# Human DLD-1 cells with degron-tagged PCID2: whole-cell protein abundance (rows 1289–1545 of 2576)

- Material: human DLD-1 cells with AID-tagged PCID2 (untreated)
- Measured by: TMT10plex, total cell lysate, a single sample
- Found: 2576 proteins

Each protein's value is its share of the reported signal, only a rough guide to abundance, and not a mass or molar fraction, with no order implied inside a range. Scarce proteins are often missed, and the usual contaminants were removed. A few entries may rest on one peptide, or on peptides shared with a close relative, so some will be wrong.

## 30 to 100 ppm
- AAK1 (AP2-associated protein kinase 1)
- ABLIM1 (Actin-binding LIM protein 1)
- ACOT13 (Acyl-coenzyme A thioesterase 13)
- ACSL4 (Long-chain-fatty-acid--CoA ligase 4)
- ACTR10 (Actin-related protein 10)
- AGFG1 (Arf-GAP domain and FG repeat-containing protein 1)
- AGO2 (Protein argonaute-2)
- AGRN (Agrin)
- AKAP17A (A-kinase anchor protein 17A)
- AKAP8L (A-kinase anchor protein 8-like)
- ALDH16A1 (Aldehyde dehydrogenase family 16 member A1)
- ALPP (Alkaline phosphatase, placental type)
- ANAPC1 (Anaphase-promoting complex subunit 1)
- APTX (Aprataxin)
- ARF6 (ADP-ribosylation factor 6)
- ARHGAP32 (Rho GTPase-activating protein 32)
- ARHGAP5 (Rho GTPase-activating protein 5)
- ARHGEF7 (Rho guanine nucleotide exchange factor 7)
- ATRX (Transcriptional regulator ATRX)
- BACC1 (BPTF-associated chromatin complex component 1)
- BRCC3 (Lys-63-specific deubiquitinase BRCC36)
- BRD4 (Bromodomain-containing protein 4)
- BTAF1 (TATA-binding protein-associated factor 172)
- CARMIL1 (F-actin-uncapping protein LRRC16A)
- CAVIN1 (Caveolae-associated protein 1)
- CCDC50 (Coiled-coil domain-containing protein 50)
- CCDC86 (Coiled-coil domain-containing protein 86)
- CDC16 (Cell division cycle protein 16 homolog)
- CDC42BPG (Serine/threonine-protein kinase MRCK gamma)
- CDC73 (Parafibromin)
- CENPF (Centromere protein F)
- CHAF1A (Chromatin assembly factor 1 subunit A)
- CHD1 (Chromodomain-helicase-DNA-binding protein 1)
- CIT (Citron Rho-interacting kinase)
- CLU (Clusterin)
- CMSS1 (Protein CMSS1)
- CMTR1 (Cap-specific mRNA (nucleoside-2'-O-)-methyltransferase 1)
- CNNM3 (Metal transporter CNNM3)
- COIL (Coilin)
- CORO7 (Coronin-7)
- CPVL (Probable serine carboxypeptidase CPVL)
- CRYBG3 (Very large A-kinase anchor protein)
- CRYZL1 (Quinone oxidoreductase-like protein 1)
- CTCF (Transcriptional repressor CTCF)
- CTSL (Procathepsin L)
- CUL4A (Cullin-4A)
- CUL4B (Cullin-4B)
- CWC22 (Pre-mRNA-splicing factor CWC22 homolog)
- CWC27 (Spliceosome-associated protein CWC27 homolog)
- CXADR (Coxsackievirus and adenovirus receptor)
- DARS2 (Aspartate--tRNA ligase, mitochondrial)
- DCAF13 (DDB1- and CUL4-associated factor 13)
- DCAF7 (DDB1- and CUL4-associated factor 7)
- DDX19A (ATP-dependent RNA helicase DDX19A)
- DDX24 (ATP-dependent RNA helicase DDX24)
- DENR (Density-regulated protein)
- DNAJB12 (DnaJ homolog subfamily B member 12)
- DNAJC13 (DnaJ homolog subfamily C member 13)
- DOCK7 (Dedicator of cytokinesis protein 7)
- DPF2 (Zinc finger protein ubi-d4)
- DTX3L (E3 ubiquitin-protein ligase DTX3L)
- ECI2 (Enoyl-CoA delta isomerase 2)
- EDC3 (Enhancer of mRNA-decapping protein 3)
- EED (Polycomb protein EED)
- EIF2B4 (Translation initiation factor eIF2B subunit delta)
- EMC7 (Endoplasmic reticulum membrane protein complex subunit 7)
- ENAH (Protein enabled homolog)
- EPB41 (Protein 4.1)
- EPS8 (Epidermal growth factor receptor kinase substrate 8)
- ERBIN (Erbin)
- ERI1 (3'-5' exoribonuclease 1)
- ERLIN1 (Erlin-1)
- EXOSC2 (Exosome complex component RRP4)
- EXOSC4 (Exosome complex component RRP41)
- EXOSC5 (Exosome complex component RRP46)
- EZH2 (Histone-lysine N-methyltransferase EZH2)
- FIP1L1 (Pre-mRNA 3'-end-processing factor FIP1)
- FNBP1L (Formin-binding protein 1-like)
- FNDC3B (Fibronectin type III domain-containing protein 3B)
- FRG1 (Protein FRG1)
- FTH1 (Ferritin heavy chain)
- GABPA (GA-binding protein alpha chain)
- GAK (Cyclin-G-associated kinase)
- GATAD2A (Transcriptional repressor p66-alpha)
- GIT1 (ARF GTPase-activating protein GIT1)
- GMPR2 (GMP reductase 2)
- GPATCH8 (G patch domain-containing protein 8)
- GPC1 (Glypican-1)
- GPRC5A (Retinoic acid-induced protein 3)
- GRHL2 (Grainyhead-like protein 2 homolog)
- GTF2E1 (General transcription factor IIE subunit 1)
- GTF3C2 (General transcription factor 3C polypeptide 2)
- GTF3C3 (General transcription factor 3C polypeptide 3)
- GULP1 (PTB domain-containing engulfment adapter protein 1)
- HDGFL2 (Hepatoma-derived growth factor-related protein 2)
- HIP1R (Huntingtin-interacting protein 1-related protein)
- HMGN2 (Non-histone chromosomal protein HMG-17)
- HPF1 (Histone PARylation factor 1)
- INTS1 (Integrator complex subunit 1)
- INTS13 (Integrator complex subunit 13)
- IWS1 (Protein IWS1 homolog)
- JUNB (Transcription factor JunB)
- KLC4 (Kinesin light chain 4)
- KPNA3 (Importin subunit alpha-4)
- KRR1 (KRR1 small subunit processome component homolog)
- LACTB (Serine beta-lactamase-like protein LACTB, mitochondrial)
- LAMB3 (Laminin subunit beta-3)
- LAMC1 (Laminin subunit gamma-1)
- LARP4 (La-related protein 4)
- LARP4B (La-related protein 4B)
- LGMN (Legumain)
- LPP (Lipoma-preferred partner)
- LRRC1 (Leucine-rich repeat-containing protein 1)
- LSM12 (Protein LSM12)
- LYN (Tyrosine-protein kinase Lyn)
- MAD1L1 (Mitotic spindle assembly checkpoint protein MAD1)
- MAP3K20 (Mitogen-activated protein kinase kinase kinase 20)
- MAP7 (Ensconsin)
- MED16 (Mediator of RNA polymerase II transcription subunit 16)
- MIOS (GATOR2 complex protein MIOS)
- MORF4L1 (Mortality factor 4-like protein 1)
- MPG (DNA-3-methyladenine glycosylase)
- MPHOSPH8 (M-phase phosphoprotein 8)
- MPP7 (MAGUK p55 subfamily member 7)
- MRPS23 (Small ribosomal subunit protein mS23)
- MRPS31 (Small ribosomal subunit protein mS31)
- MYO5A (Unconventional myosin-Va)
- MYO5B (Unconventional myosin-Vb)
- NBN (Nibrin)
- NCBP3 (Nuclear cap-binding protein subunit 3)
- NDC1 (Nucleoporin NDC1)
- NELFE (Negative elongation factor E)
- NLE1 (Notchless protein homolog 1)
- NOC4L (Nucleolar complex protein 4 homolog)
- NOL10 (Nucleolar protein 10)
- NOL8 (Nucleolar protein 8)
- NOL9 (Polynucleotide 5'-hydroxyl-kinase NOL9)
- NOSIP (Nitric oxide synthase-interacting protein)
- NUP188 (Nucleoporin NUP188)
- NUP35 (Nucleoporin NUP35)
- NUP58 (Nucleoporin p58/p45)
- NUP85 (Nuclear pore complex protein Nup85)
- OAS3 (2'-5'-oligoadenylate synthase 3)
- ORC2 (Origin recognition complex subunit 2)
- PALLD (Palladin)
- PARP4 (Protein mono-ADP-ribosyltransferase PARP4)
- PATJ (InaD-like protein)
- PCF11 (Pre-mRNA cleavage complex 2 protein Pcf11)
- PCNT (Pericentrin)
- PDS5B (Sister chromatid cohesion protein PDS5 homolog B)
- PDZD11 (PDZ domain-containing protein 11)
- PHLDA1 (Pleckstrin homology-like domain family A member 1)
- PIP4K2C (Phosphatidylinositol 5-phosphate 4-kinase type-2 gamma)
- PLCB3 (1-phosphatidylinositol 4,5-bisphosphate phosphodiesterase beta-3)
- PLRG1 (Pleiotropic regulator 1)
- PNO1 (RNA-binding protein PNO1)
- POF1B (Protein POF1B)
- POLA1 (DNA polymerase alpha catalytic subunit)
- POLD3 (DNA polymerase delta subunit 3)
- POLR2C (DNA-directed RNA polymerase II subunit RPB3)
- POLR2G (DNA-directed RNA polymerase II subunit RPB7)
- POLR2H (DNA-directed RNA polymerases I, II, and III subunit RPABC3)
- PPAN (Suppressor of SWI4 1 homolog)
- PPHLN1 (Periphilin-1)
- PPIL3 (Peptidyl-prolyl cis-trans isomerase-like 3)
- PPP1R8 (Nuclear inhibitor of protein phosphatase 1)
- PPP4R2 (Serine/threonine-protein phosphatase 4 regulatory subunit 2)
- PPWD1 (Peptidylprolyl isomerase domain and WD repeat-containing protein 1)
- PRPF38A (Pre-mRNA-splicing factor 38A)
- PRRC2A (Protein PRRC2A)
- PRRC2C (Protein PRRC2C)
- PTBP3 (Polypyrimidine tract-binding protein 3)
- PTPN2 (Tyrosine-protein phosphatase non-receptor type 2)
- RABL3 (Rab-like protein 3)
- RAD21 (Double-strand-break repair protein rad21 homolog)
- RAP1B (Ras-related protein Rap-1b)
- RB1 (Retinoblastoma-associated protein)
- RBBP6 (E3 ubiquitin-protein ligase RBBP6)
- RBM12B (RNA-binding protein 12B)
- RBM15 (RNA-binding protein 15)
- RBM19 (Probable RNA-binding protein 19)
- RBM28 (RNA-binding protein 28)
- RBM34 (RNA-binding protein 34)
- RBM4 (RNA-binding protein 4)
- RBMS2 (RNA-binding motif, single-stranded-interacting protein 2)
- RBPJ (Recombining binding protein suppressor of hairless)
- REPS1 (RalBP1-associated Eps domain-containing protein 1)
- REXO4 (RNA exonuclease 4)
- RHOF (Rho-related GTP-binding protein RhoF)
- RNASEH2A (Ribonuclease H2 subunit A)
- RNF213 (E3 ubiquitin-protein ligase RNF213)
- RPA3 (Replication protein A 14 kDa subunit)
- RRAS2 (Ras-related protein R-Ras2)
- RRP8 (Ribosomal RNA-processing protein 8)
- RSL24D1 (Probable ribosome biogenesis protein RLP24)
- RSRC2 (Arginine/serine-rich coiled-coil protein 2)
- RSU1 (Ras suppressor protein 1)
- RUNX2 (Runt-related transcription factor 2)
- SEH1L (Nucleoporin SEH1)
- SETD3 (Actin-histidine N-methyltransferase)
- SH3KBP1 (SH3 domain-containing kinase-binding protein 1)
- SHROOM3 (Protein Shroom3)
- SIPA1L1 (Signal-induced proliferation-associated 1-like protein 1)
- SLC7A5 (Large neutral amino acids transporter small subunit 1)
- SMARCD2 (SWI/SNF-related matrix-associated actin-dependent regulator of chromatin subfamily D member 2)
- SMPDL3B (Acid sphingomyelinase-like phosphodiesterase 3b)
- SNRPA (U1 small nuclear ribonucleoprotein A)
- SNTB1 (Beta-1-syntrophin)
- SNTB2 (Beta-2-syntrophin)
- SP1 (Transcription factor Sp1)
- SPTBN2 (Spectrin beta chain, non-erythrocytic 2)
- SRPK1 (SRSF protein kinase 1)
- STAG2 (Cohesin subunit SA-2)
- STRN3 (Striatin-3)
- SURF6 (Surfeit locus protein 6)
- SYTL2 (Synaptotagmin-like protein 2)
- TAPBP (Tapasin)
- TBX3 (T-box transcription factor TBX3)
- THOC3 (THO complex subunit 3)
- THOC5 (THO complex subunit 5)
- THOC6 (THO complex subunit 6)
- THYN1 (Thymocyte nuclear protein 1)
- TMEM263 (Transmembrane protein 263)
- TNS4 (Tensin-4)
- TOE1 (Target of EGR1 protein 1)
- TONSL (Tonsoku-like protein)
- TP53 (Cellular tumor antigen p53)
- TRIM26 (Tripartite motif-containing protein 26)
- TRIM56 (E3 ubiquitin-protein ligase TRIM56)
- TRIOBP (TRIO and F-actin-binding protein)
- TRIP12 (E3 ubiquitin-protein ligase TRIP12)
- TRMT1L (tRNA (guanine(27)-N(2))-dimethyltransferase)
- TSG101 (Tumor susceptibility gene 101 protein)
- TTF2 (Transcription termination factor 2)
- TUBGCP3 (Gamma-tubulin complex component 3)
- UBAP2 (Ubiquitin-associated protein 2)
- UPF2 (Regulator of nonsense transcripts 2)
- URB1 (Nucleolar pre-ribosomal-associated protein 1)
- URI1 (Unconventional prefoldin RPB5 interactor 1)
- UTP18 (U3 small nucleolar RNA-associated protein 18 homolog)
- WAPL (Wings apart-like protein homolog)
- WASHC4 (WASH complex subunit 4)
- WASL (Actin nucleation-promoting factor WASL)
- WDR11 (WD repeat-containing protein 11)
- WDR6 (tRNA (34-2'-O)-methyltransferase regulator WDR6)
- WDR74 (WD repeat-containing protein 74)
- XPNPEP3 (Xaa-Pro aminopeptidase 3)
- YES1 (Tyrosine-protein kinase Yes)
- YIPF5 (Protein YIPF5)
- YJU2 (Splicing factor YJU2)
- YY1 (Transcriptional repressor protein YY1)
- ZC3H11A (Zinc finger CCCH domain-containing protein 11A)
- ZC3H13 (Zinc finger CCCH domain-containing protein 13)
- ZC3H18 (Zinc finger CCCH domain-containing protein 18)
- ZMYM2 (Zinc finger MYM-type protein 2)
- ZNF185 (Zinc finger protein 185)
- ZNF207 (BUB3-interacting and GLEBS motif-containing protein ZNF207)